Title: Irradiation-induced phosphorylation changes in PARPi-naive BRCA1-deficient mouse mammary tumours

Mammary tumours from mice lacking BRCA1 and p53 in the mammary epithelium (KB1P-type models) were retransplanted and either given a single 15 Gy dose of ionising radiation or left unirradiated. These tumours had never been exposed to a PARP inhibitor. Whole-tumour lysates were digested, and phosphopeptides were enriched on titanium dioxide and quantified label-free. Ionising radiation creates DNA double-strand breaks, which activate the ATM and CHK2 checkpoint kinases.

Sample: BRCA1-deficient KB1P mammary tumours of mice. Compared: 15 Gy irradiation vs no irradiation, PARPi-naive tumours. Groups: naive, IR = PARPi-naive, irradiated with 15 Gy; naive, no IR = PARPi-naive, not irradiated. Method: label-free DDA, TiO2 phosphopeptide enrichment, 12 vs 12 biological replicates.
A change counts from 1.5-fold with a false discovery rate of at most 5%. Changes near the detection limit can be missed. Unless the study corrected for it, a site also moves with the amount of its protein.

Of 6615 phosphorylation sites tested, 44 were higher and 3 lower in “naive, IR” than in “naive, no IR”.

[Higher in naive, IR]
* Mcm6 S700 [P97311]	18×, q=3e-05
* Numa1 S270 [E9Q7G0]	17×, q=0.003
* Dbi S2 [P31786]	13×, q=0.0004
* Mcm6 T707 [P97311]	11×, q=6e-05
* Srrm2 S1209 [Q8BTI8]	11×, q=2e-05
* Rsf1 S513 [E9PWW9]	10×, q=0.0007
* Pus7 S40 [Q91VU7]	9.4×, q=1e-06
* Gins2 S182 [Q9D600]	9.3×, q=0.001
* Mcm6 S13 [P97311]	8.7×, q=0.003
* Mapk14 S2 [B2KF35]	8.3×, q=1e-06
* Hspa4 S816 [Q61316]	8.3×, q=0.02
* Mcm6 S704 [P97311]	8.3×, q=1e-06
* Mcm6 S762 [P97311]	8.1×, q=0.03
* Cbx3 S176 [P23198]	6.5×, q=0.003
* Srrm2 S1194 [Q8BTI8]	6.4×, q=0.008
* Hmga1 S44 [P17095]	6×, q=0.002
* Hnrnpf S187 [Q9Z2X1]	5.7×, q=0.01
* Nbn S398 [Q9R207]	5.6×, q=1e-05
* Ppp1r7 S12 [Q3UM45]	5.4×, q=0.03
* Pafah1b2 S2 [Q61206]	4.9×, q=0.02
* Mcm6 S699 [P97311]	4.8×, q=0.03
* Ptms S2 [Q9D0J8]	4.7×, q=7e-05
* Gps1 S454 [Q99LD4]	4.7×, q=7e-05
* Ncl S616 [P09405]	4.2×, q=1e-06
* Chek2 S264 [Q9Z265]	4.1×, q=0.04
* Nsmce4a S375 [G3XA30]	4.1×, q=0.03
* Bclaf1 S183 [Q8K019]	3.7×, q=0.03
* Rnh1 S2 [Q91VI7]	3.7×, q=0.0006
* Ptms S5 [Q9D0J8]	3.2×, q=0.007
* H1-3 S2 [P43277]	3.2×, q=0.03
* Top2a T1350 [Q01320]	3×, q=0.04
* H1-1 S2 [P43275]	2.9×, q=0.03
* H1-4 S2 [P43274]	2.7×, q=0.008
* H1-5 S2 [P43276]	2.6×, q=0.03
* Dck S74 [P43346]	2.5×, q=0.01
* Ptma S2 [P26350]	2.1×, q=0.02

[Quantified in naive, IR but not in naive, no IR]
* Smc1a S360 [Q9CU62]	10/12 replicates
* Smc1a S358 [Q9CU62]	10/12 replicates
* Gps1 T459 [Q99LD4]	10/12 replicates
* Nbn S638 [Q9R207]	10/12 replicates
* Psma1 S247 [Q9R1P4]	10/12 replicates
* Pnn S450 [O35691]	10/12 replicates
* Rad50 S1309 [P70388]	10/12 replicates
* Rbbp7 S3 [Q60973]	10/12 replicates

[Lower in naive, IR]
* Lmnb1 S24 [P14733]	2.9×, q=0.05
* Lmnb1/Lmnb2 S394 [P14733]	2.5×, q=0.02
* Lmnb1/Lmnb2 S392 [P14733]	2.1×, q=0.01

Many of the sites that gain phosphorylation sit on DNA repair and checkpoint proteins: nibrin and RAD50 of the MRN complex, CHK2, the cohesin SMC1A and several sites on the replication helicase subunit MCM6. Phosphorylation of lamin B1 drops at a few sites. Whole tumours include stroma as well as cancer cells.